**EGFLAM, Pikachurin, Homo sapiens [Q63HQ2]**

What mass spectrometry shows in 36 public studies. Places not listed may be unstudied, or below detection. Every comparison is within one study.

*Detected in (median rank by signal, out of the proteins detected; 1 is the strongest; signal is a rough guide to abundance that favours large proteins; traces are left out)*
• lentoid bodies: rank 820 of 8700 (1 study)
• aqueous humor: rank 640 of 1500 (2 studies, 520 to 760)
• vitreous humor: rank 430 of 640 (1 study)
• placental villi: rank 990 of 3200 (1 study)
• placental villi (Homo sapiens with Zika virus): rank 1200 of 3200 (1 study)
• soleus muscle: rank 1500 of 4700 (2 studies, 1200 to 1900)
• heart left ventricle: rank 2300 of 6800 (2 studies, 2200 to 2400)
• skeletal muscle: rank 1900 of 4400 (4 studies, 1500 to 2400)
• Mast97 cells: rank 2700 of 8700 (1 study)
• left ventricle: rank 2200 of 5000 (3 studies, 2200 to 2700)
• myocardium: rank 2700 of 6000 (1 study)
• left ventricle myocardium: rank 1900 of 2800 (1 study)
• astrocytes (Homo sapiens with Severe acute respiratory syndrome coronavirus 2): rank 3100 of 5600 (1 study)
• left atrium: rank 3100 of 5300 (1 study)
• hESC-derived organoids: rank 3700 of 7200 (1 study)
• interventricular septum: rank 3300 of 5400 (1 study)
• astrocytes (Homo sapiens with Human immunodeficiency virus 1 with Severe acute respiratory syndrome coronavirus 2): rank 3300 of 5600 (1 study)
• astrocytes: rank 3500 of 5600 (1 study)
• cardiac organoids: rank 3900 of 6600 (1 study)
• iPSC-derived cardiomyocytes: rank 4500 of 8800 (2 studies, 3300 to 5800)
• D283 Med cells: rank 4900 of 9600 (1 study)
• sperm: rank 4400 of 6800 (2 studies, 3200 to 5700)
• PANC-1 cells: rank 5000 of 8400 (1 study)

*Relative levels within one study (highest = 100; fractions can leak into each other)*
• left ventricle 100, left atrium 35, right atrium 3

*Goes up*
• human hiPSC-derived Ngn2-induced neurons vs human hiPSCs | Ngn2-induced neurons (18 days) vs hiPSCs | 6.6× (n=2)
• human Ff-I01 iPSCs differentiated into hepatocyte-like cells in 2D culture | day 4 of differentiation vs day 0 iPSCs | 1.6× (n=2)
• human Ff-I01 iPSCs differentiated into hepatocyte-like cells in 2D culture | day 7 of differentiation vs day 0 iPSCs | 4.5× (n=3)
• human Ff-I01 iPSCs differentiated into hepatocyte-like cells in 2D culture | day 9 of differentiation vs day 0 iPSCs | 9.9× (n=3)
• human Ff-I01 iPSCs differentiated into hepatocyte-like cells in 2D culture | day 11 of differentiation vs day 0 iPSCs | 14× (n=3); this study has 3 more such comparisons

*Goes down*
• human HEK293 wild-type cells | hypoxia (1% O2, 1 week) vs normoxia (21% O2) | quantified only in Normoxia (n=3)
• tissue-engineered human veins | reconditioning with whole blood vs decellularized | 1.3× (n=15)

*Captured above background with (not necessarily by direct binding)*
• human cerebrospinal fluid peptides in the flow-through of mixed-mode anion exchange glycopeptide enrichment | nanoparticle set A enrichment vs no nanoparticles | 11× (n=2)
• human cerebrospinal fluid peptides in the flow-through of mixed-mode anion exchange glycopeptide enrichment | nanoparticle set B enrichment vs no nanoparticles | 3.7× (n=2)
• cell surface of human 293T cells | biotinylated glycoproteins vs non-biotinylated background, parental cells | 39× (n=4)

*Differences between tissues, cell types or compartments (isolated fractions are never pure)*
• Homo sapiens | cultured fibroblasts vs cultured keratinocytes | quantified only in keratinocytes (n=5)
• human heart tissue biopsies from patients undergoing mitral valve surgery | right atrium vs left atrium | 13× lower (n=3)